**Oncorhynchus mykiss GSONMT00021472001, Peptidyl-prolyl cis-trans isomerase**

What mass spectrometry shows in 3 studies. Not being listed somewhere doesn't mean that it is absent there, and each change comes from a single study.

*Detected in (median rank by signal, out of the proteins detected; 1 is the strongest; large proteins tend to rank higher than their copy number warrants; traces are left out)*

posterior intestinal mucosa (Oncorhynchus mykiss with Yersinia ruckeri); #160 of 1700 (1 study)
brain; #170 of 1400 (1 study)
blood plasma; #290 of 460 (1 study)